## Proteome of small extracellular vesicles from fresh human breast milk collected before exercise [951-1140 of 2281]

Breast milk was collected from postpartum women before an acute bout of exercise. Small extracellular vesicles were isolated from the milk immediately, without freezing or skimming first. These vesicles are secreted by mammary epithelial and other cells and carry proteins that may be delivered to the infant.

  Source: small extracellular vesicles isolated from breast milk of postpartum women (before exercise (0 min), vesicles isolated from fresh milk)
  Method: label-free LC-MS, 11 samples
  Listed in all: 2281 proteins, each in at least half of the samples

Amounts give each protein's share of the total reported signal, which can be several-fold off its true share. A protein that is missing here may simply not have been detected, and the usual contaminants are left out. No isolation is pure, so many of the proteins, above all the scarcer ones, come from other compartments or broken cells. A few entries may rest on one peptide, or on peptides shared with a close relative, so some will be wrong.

PDAP1 (28 kDa heat- and acid-stable phosphoprotein): 21 ppm; TMSB10 (Thymosin beta-10): 21 ppm, known location: cytoplasm and cytoskeleton; OLA1 (Obg-like ATPase 1): 21 ppm, found in 10 of 11, known location: cytoplasm and nucleus; RPL38 (Large ribosomal subunit protein eL38): 21 ppm, known location: cytoplasm; RPL35A (Large ribosomal subunit protein eL33): 21 ppm, known location: cytoplasm; AP2B1 (AP-2 complex subunit beta): 21 ppm, known location: cell membrane and membrane; EIF4H (Eukaryotic translation initiation factor 4H): 21 ppm, known location: cytoplasm and perinuclear region; ABRACL (Costars family protein ABRACL): 21 ppm, found in 9 of 11; RAB11FIP1 (Rab11 family-interacting protein 1): 21 ppm, known location: recycling endosome and cytoplasmic vesicle.
SNX5 (Sorting nexin-5): 21 ppm, known location: endosome and early endosome; DOCK1 (Dedicator of cytokinesis protein 1): 21 ppm, known location: cytoplasm and membrane; PRKCZ (Protein kinase C zeta type): 21 ppm, known location: cytoplasm and endosome; ARHGEF37 (Rho guanine nucleotide exchange factor 37): 21 ppm; CDC37 (Hsp90 co-chaperone Cdc37): 21 ppm, known location: cytoplasm; ARL3 (ADP-ribosylation factor-like protein 3): 21 ppm, known location: Golgi and cytoplasm; RAB22A (Ras-related protein Rab-22A): 21 ppm, found in 10 of 11, known location: endosome membrane and cell membrane; EIF2S3 (Eukaryotic translation initiation factor 2 subunit 3): 21 ppm, known location: cytoplasm and cytosol; SERBP1 (SERPINE1 mRNA-binding protein 1): 20 ppm, known location: cytoplasm and nucleus.
PBDC1 (Protein PBDC1): 20 ppm, found in 10 of 11; RSU1 (Ras suppressor protein 1): 20 ppm; NUDT5 (ADP-sugar pyrophosphatase): 20 ppm, known location: nucleus; SPTBN2 (Spectrin beta chain, non-erythrocytic 2): 20 ppm, known location: cytoplasm and cytoskeleton; LHPP (Phospholysine phosphohistidine inorganic pyrophosphate phosphatase): 20 ppm, known location: cytoplasm and nucleus; GCN1 (Stalled ribosome sensor GCN1): 20 ppm, known location: cytoplasm; PSMA6 (Proteasome subunit alpha type-6): 20 ppm, known location: cytoplasm and nucleus; MCTS1 (Malignant T-cell-amplified sequence 1): 20 ppm, found in 10 of 11, known location: cytoplasm; SNX2 (Sorting nexin-2): 20 ppm, known location: early endosome membrane and cell projection.
RPL13A (Large ribosomal subunit protein uL13): 20 ppm, known location: cytoplasm; SKP1 (S-phase kinase-associated protein 1): 20 ppm; KRT8 (Keratin, type II cytoskeletal 8): 20 ppm, found in 10 of 11, known location: cytoplasm and nucleus; WDR37 (WD repeat-containing protein 37): 20 ppm, found in 10 of 11, known location: cytoplasm and nucleus; TUBB6 (Tubulin beta-6 chain): 20 ppm, known location: cytoplasm and cytoskeleton; UBXN6 (UBX domain-containing protein 6): 20 ppm, known location: cytoplasm and cytosol; HTATIP2 (Protein HTATIP2): 20 ppm, known location: cytoplasm; GARS1 (Glycine--tRNA ligase): 20 ppm, known location: cytoplasm and cell projection; APPL2 (DCC-interacting protein 13-beta): 20 ppm, known location: early endosome membrane and nucleus.
DNAJB6 (DnaJ homolog subfamily B member 6): 20 ppm, known location: cytoplasm and perinuclear region; SCFD1 (Sec1 family domain-containing protein 1): 20 ppm, known location: cytoplasm and endoplasmic reticulum; MYL12B (Myosin regulatory light chain 12B): 20 ppm; ORAI1 (Calcium release-activated calcium channel protein 1): 20 ppm, known location: cell membrane and basolateral cell membrane; TRIM25 (E3 ubiquitin/ISG15 ligase TRIM25): 20 ppm, known location: cytoplasm and stress granule; IDH2 (Isocitrate dehydrogenase [NADP], mitochondrial): 20 ppm, known location: mitochondrion; RPL27A (Large ribosomal subunit protein uL15): 20 ppm, known location: cytoplasm; STYK1 (Tyrosine-protein kinase STYK1): 20 ppm, found in 10 of 11, known location: membrane; MTPN (Myotrophin): 20 ppm, found in 10 of 11, known location: cytoplasm and nucleus.
UBE2K (Ubiquitin-conjugating enzyme E2 K): 20 ppm, known location: cytoplasm; RPL18A (Large ribosomal subunit protein eL20): 20 ppm, known location: cytoplasm; SH3GLB1 (Endophilin-B1): 20 ppm, found in 10 of 11, known location: cytoplasm and Golgi; ARL13B (ADP-ribosylation factor-like protein 13B): 19 ppm, known location: cell projection and cilium membrane; PCBD1 (Pterin-4-alpha-carbinolamine dehydratase): 19 ppm, known location: cytoplasm and nucleus; SAR1B (Small COPII coat GTPase SAR1B): 19 ppm, known location: endoplasmic reticulum and Golgi; DARS1 (Aspartate--tRNA ligase, cytoplasmic): 19 ppm, known location: cytoplasm and cytosol; LIMS1 (LIM and senescent cell antigen-like-containing domain protein 1): 19 ppm, known location: cell junction and focal adhesion; LARGE2 (Xylosyl- and glucuronyltransferase LARGE2): 19 ppm, known location: Golgi.
ATP8B1 (Phospholipid-transporting ATPase IC): 19 ppm, known location: cell membrane and apical cell membrane; FGD4 (FYVE, RhoGEF and PH domain-containing protein 4): 19 ppm, found in 10 of 11, known location: cytoplasm and cytoskeleton; PRKAA1 (5'-AMP-activated protein kinase catalytic subunit alpha-1): 19 ppm, known location: cytoplasm and nucleus; GSPT1 (Eukaryotic peptide chain release factor GTP-binding subunit ERF3A): 19 ppm, found in 10 of 11; LHFPL2 (LHFPL tetraspan subfamily member 2 protein): 19 ppm, found in 10 of 11, known location: membrane; HYCC1 (Hyccin): 19 ppm, found in 10 of 11, known location: cytoplasm and cytosol; PSMA5 (Proteasome subunit alpha type-5): 19 ppm, known location: cytoplasm and nucleus; GLRX (Glutaredoxin-1): 19 ppm, known location: cytoplasm; HYCC2 (Hyccin 2): 19 ppm, found in 10 of 11, known location: cytoplasm and cytosol.
HAGH (Hydroxyacylglutathione hydrolase, mitochondrial): 19 ppm, known location: mitochondrion and cytoplasm; NOMO1 (BOS complex subunit NOMO1): 19 ppm, known location: endoplasmic reticulum; SYTL2 (Synaptotagmin-like protein 2): 19 ppm, known location: cytoplasm and cell membrane; NCK1 (SH2/SH3 adapter protein NCK1): 19 ppm, known location: cytoplasm and endoplasmic reticulum; PGRMC1 (Membrane-associated progesterone receptor component 1): 19 ppm, known location: microsome membrane and smooth endoplasmic reticulum membrane; IARS1 (Isoleucine--tRNA ligase, cytoplasmic): 19 ppm, known location: cytoplasm and cytosol; RPL30 (Large ribosomal subunit protein eL30): 19 ppm, known location: cytoplasm; HHIPL2 (HHIP-like protein 2): 19 ppm, found in 10 of 11, known location: secreted; PRKCSH (Glucosidase 2 subunit beta): 19 ppm, known location: endoplasmic reticulum.
GSTM3 (Glutathione S-transferase Mu 3): 18 ppm, found in 10 of 11, known location: cytoplasm; RPL37A (Large ribosomal subunit protein eL43): 18 ppm, known location: cytoplasm; DIAPH1 (Protein diaphanous homolog 1): 18 ppm, found in 10 of 11, known location: cell membrane and cell projection; RPLP2 (Large ribosomal subunit protein P2): 18 ppm, found in 10 of 11; SWAP70 (Switch-associated protein 70): 18 ppm, known location: cytoplasm and cell membrane; FBP2 (Fructose-1,6-bisphosphatase isozyme 2): 18 ppm, found in 9 of 11, known location: cell junction and cytoplasm; NCK2 (Cytoplasmic protein NCK2): 18 ppm, known location: cytoplasm and endoplasmic reticulum; AP1G1 (AP-1 complex subunit gamma-1): 18 ppm, known location: Golgi and cytoplasmic vesicle; LRRC57 (Leucine-rich repeat-containing protein 57): 18 ppm, known location: membrane.
SEC22B (Vesicle-trafficking protein SEC22b): 18 ppm, known location: endoplasmic reticulum and Golgi; HNMT (Histamine N-methyltransferase): 18 ppm, known location: cytoplasm; DCTN2 (Dynactin subunit 2): 18 ppm, known location: cytoplasm and cytoskeleton; C11orf54 (Ester hydrolase C11orf54): 18 ppm, known location: nucleus and cytoplasm; S100A14 (Protein S100-A14): 18 ppm, found in 9 of 11, known location: cytoplasm; SHPK (Sedoheptulokinase): 18 ppm, known location: cytoplasm; FAM3B (Protein FAM3B): 18 ppm, known location: secreted; HIP1R (Huntingtin-interacting protein 1-related protein): 17 ppm, known location: cytoplasm and perinuclear region; AGRN (Agrin): 17 ppm, known location: secreted and extracellular space.
NSFL1C (NSFL1 cofactor p47): 17 ppm, known location: nucleus and Golgi; TNC (Tenascin): 17 ppm, known location: secreted and extracellular space; SH2D4A (SH2 domain-containing protein 4A): 17 ppm, known location: cytoplasm; ACOT11 (Acyl-coenzyme A thioesterase 11): 17 ppm, known location: mitochondrion and cytoplasm; CCN1 (CCN family member 1): 17 ppm, known location: secreted; ITGB1 (Integrin beta-1): 17 ppm, known location: cell membrane and cell projection; LFNG (Beta-1,3-N-acetylglucosaminyltransferase lunatic fringe): 17 ppm, found in 10 of 11, known location: Golgi; RIPOR2 (Rho family-interacting cell polarization regulator 2): 17 ppm, known location: cytoplasm and cytoskeleton; APEH (Acylamino-acid-releasing enzyme): 17 ppm, known location: cytoplasm.
ANKRD13A (Ankyrin repeat domain-containing protein 13A): 17 ppm, known location: cell membrane and late endosome; ELOC (Elongin-C): 17 ppm, known location: nucleus; GBP2 (Guanylate-binding protein 2): 17 ppm, known location: cytoplasmic vesicle membrane and Golgi; GMFB (Glia maturation factor beta): 17 ppm; TPMT (Thiopurine S-methyltransferase): 17 ppm, known location: cytoplasm; S100A10 (Protein S100-A10): 17 ppm; ECHDC1 (Ethylmalonyl-CoA decarboxylase): 17 ppm, found in 10 of 11, known location: cytoplasm and cytosol; CUL3 (Cullin-3): 17 ppm, known location: nucleus and Golgi; C11orf52 (Uncharacterized protein C11orf52): 17 ppm.
RBBP9 (Serine hydrolase RBBP9): 17 ppm, found in 10 of 11; SEC63 (Translocation protein SEC63 homolog): 17 ppm, known location: endoplasmic reticulum; PAK2 (Serine/threonine-protein kinase PAK 2): 17 ppm, known location: cytoplasm and nucleus; ACTR1A (Alpha-centractin): 17 ppm, known location: cytoplasm and cytoskeleton; TXNL1 (Thioredoxin-like protein 1): 16 ppm, known location: cytoplasm and nucleus; ATP6V1B2 (V-type proton ATPase subunit B, brain isoform): 16 ppm, known location: apical cell membrane and melanosome; POR (NADPH--cytochrome P450 reductase): 16 ppm, known location: endoplasmic reticulum; ATIC (Bifunctional purine biosynthesis protein ATIC): 16 ppm, known location: cytoplasm and cytosol; ARHGAP17 (Rho GTPase-activating protein 17): 16 ppm, found in 10 of 11, known location: membrane and cytoplasm.
NAXE (NAD(P)H-hydrate epimerase): 16 ppm, known location: mitochondrion and secreted; EXOC2 (Exocyst complex component 2): 16 ppm, known location: midbody and midbody ring; ADM2 (Protein ADM2): 16 ppm, known location: secreted; TMPRSS2 (Transmembrane protease serine 2): 16 ppm, known location: cell membrane and secreted; LAMP1 (Lysosome-associated membrane glycoprotein 1): 16 ppm, found in 7 of 11, known location: lysosome and endosome membrane; ZNF185 (Zinc finger protein 185): 16 ppm, known location: cytoplasm and cytoskeleton; SNAP29 (Synaptosomal-associated protein 29): 16 ppm, found in 10 of 11, known location: cytoplasm and Golgi; EXOC7 (Exocyst complex component 7): 16 ppm, known location: cytoplasm and cytosol; SEC61A1 (Protein transport protein Sec61 subunit alpha isoform 1): 16 ppm, known location: endoplasmic reticulum.
BAG5 (BAG family molecular chaperone regulator 5): 16 ppm; SIL1 (Nucleotide exchange factor SIL1): 16 ppm, found in 9 of 11, known location: endoplasmic reticulum; S100A13 (Protein S100-A13): 16 ppm, known location: cytoplasm and secreted; PPP2CA (Serine/threonine-protein phosphatase 2A catalytic subunit alpha isoform): 16 ppm, known location: cytoplasm and nucleus; HUWE1 (E3 ubiquitin-protein ligase HUWE1): 16 ppm, found in 9 of 11, known location: cytoplasm and nucleus; ACY1 (Aminoacylase-1): 16 ppm, known location: cytoplasm; RASAL1 (RasGAP-activating-like protein 1): 16 ppm; PGRMC2 (Membrane-associated progesterone receptor component 2): 16 ppm, found in 10 of 11, known location: membrane and nucleus; OGFRL1 (Opioid growth factor receptor-like protein 1): 16 ppm, found in 10 of 11.
STRAP (Serine-threonine kinase receptor-associated protein): 16 ppm, known location: cytoplasm and nucleus; TIMP1 (Metalloproteinase inhibitor 1): 16 ppm, found in 8 of 11, known location: secreted; RPL32 (Large ribosomal subunit protein eL32): 16 ppm, known location: cytoplasm; SLC1A1 (Excitatory amino acid transporter 3): 16 ppm, found in 10 of 11, known location: cell membrane and apical cell membrane; GOLGA7 (Golgin subfamily A member 7): 16 ppm, known location: Golgi; UAP1 (UDP-N-acetylhexosamine pyrophosphorylase): 16 ppm, known location: cytoplasm and cytosol; CTH (Cystathionine gamma-lyase): 16 ppm, found in 10 of 11, known location: cytoplasm; SPR (Sepiapterin reductase): 16 ppm, known location: cytoplasm; SLC39A8 (Metal cation symporter ZIP8): 16 ppm, known location: cell membrane and lysosome.
ITGA6 (Integrin alpha-6): 16 ppm, known location: cell membrane; VPS51 (Vacuolar protein sorting-associated protein 51 homolog): 16 ppm, known location: Golgi and recycling endosome; PSMD5 (26S proteasome non-ATPase regulatory subunit 5): 15 ppm, found in 10 of 11; CLINT1 (Clathrin interactor 1): 15 ppm, known location: cytoplasm and perinuclear region; CDC42SE2 (CDC42 small effector protein 2): 15 ppm, known location: cytoplasm and cytoskeleton; MAP2K2 (Dual specificity mitogen-activated protein kinase kinase 2): 15 ppm, known location: cytoplasm and membrane; SLC9A1 (Sodium/hydrogen exchanger 1): 15 ppm, known location: cell membrane and basolateral cell membrane; SQSTM1 (Sequestosome-1): 15 ppm, known location: cytoplasmic vesicle and autophagosome; SSR1 (Translocon-associated protein subunit alpha): 15 ppm, known location: endoplasmic reticulum.
MSRA (Mitochondrial peptide methionine sulfoxide reductase): 15 ppm, found in 10 of 11, known location: mitochondrion and cytoplasm; B4GALT4 (Beta-1,4-galactosyltransferase 4): 15 ppm, known location: Golgi and secreted; PARVA (Alpha-parvin): 15 ppm, known location: cell junction and focal adhesion; PTP4A1 (Protein tyrosine phosphatase type IVA 1): 15 ppm, found in 10 of 11, known location: cell membrane and early endosome; TFG (Protein TFG): 15 ppm, known location: endoplasmic reticulum; LY6D (Lymphocyte antigen 6D): 15 ppm, known location: cell membrane; RPL15 (Large ribosomal subunit protein eL15): 15 ppm, known location: cytoplasm; AP2A1 (AP-2 complex subunit alpha-1): 15 ppm, known location: cell membrane and membrane; DOCK9 (Dedicator of cytokinesis protein 9): 15 ppm, found in 10 of 11, known location: endomembrane system.
PTGR2 (Prostaglandin reductase 2): 15 ppm, known location: cytoplasm; PAFAH1B3 (Platelet-activating factor acetylhydrolase IB subunit alpha1): 15 ppm, found in 10 of 11, known location: cytoplasm; GBE1 (1,4-alpha-glucan-branching enzyme): 15 ppm; PHPT1 (14 kDa phosphohistidine phosphatase): 15 ppm, found in 9 of 11, known location: cytoplasm; RAB27A (Ras-related protein Rab-27A): 15 ppm, found in 10 of 11, known location: membrane and melanosome; GPNMB (Transmembrane glycoprotein NMB): 15 ppm, known location: cell membrane and melanosome membrane; PTPA (Serine/threonine-protein phosphatase 2A activator): 15 ppm, known location: cytoplasm and nucleus; RPS27 (Small ribosomal subunit protein eS27): 15 ppm, found in 10 of 11, known location: cytoplasm and nucleus; HSPH1 (Heat shock protein 105 kDa): 15 ppm, known location: cytoplasm.
MYDGF (Myeloid-derived growth factor): 15 ppm, known location: secreted and endoplasmic reticulum; SNX6 (Sorting nexin-6): 15 ppm, known location: early endosome and early endosome membrane; CSNK1G1 (Casein kinase I isoform gamma-1): 15 ppm, known location: cytoplasm; CHI3L1 (Chitinase-3-like protein 1): 14 ppm, known location: secreted and extracellular space; CASP7 (Caspase-7): 14 ppm, known location: cytoplasm and cytosol; AHNAK (Neuroblast differentiation-associated protein AHNAK): 14 ppm, known location: nucleus; MATN3 (Matrilin-3): 14 ppm, found in 9 of 11, known location: secreted; SERPINA1 (Alpha-1-antitrypsin): 14 ppm, known location: secreted and endoplasmic reticulum; RPS26 (Small ribosomal subunit protein eS26): 14 ppm, known location: cytoplasm and cytosol.
NAP1L4 (Nucleosome assembly protein 1-like 4): 14 ppm, found in 10 of 11, known location: nucleus and cytoplasm; NOP56 (Nucleolar protein 56): 14 ppm, known location: nucleus and nucleolus; EIF3B (Eukaryotic translation initiation factor 3 subunit B): 14 ppm, known location: cytoplasm and stress granule; RPL39 (Large ribosomal subunit protein eL39): 14 ppm, found in 10 of 11, known location: cytoplasm; GLT8D1 (Glycosyltransferase 8 domain-containing protein 1): 14 ppm, known location: membrane; FRK (Tyrosine-protein kinase FRK): 14 ppm, found in 10 of 11, known location: cytoplasm and nucleus; ERLIN2 (Erlin-2): 14 ppm, known location: endoplasmic reticulum; IL6ST (Interleukin-6 receptor subunit beta): 14 ppm, known location: cell membrane and secreted; PIGT (GPI-anchor transamidase component PIGT): 14 ppm, known location: endoplasmic reticulum.
ATP1A1 (Sodium/potassium-transporting ATPase subunit alpha-1): 14 ppm, known location: cell membrane and basolateral cell membrane.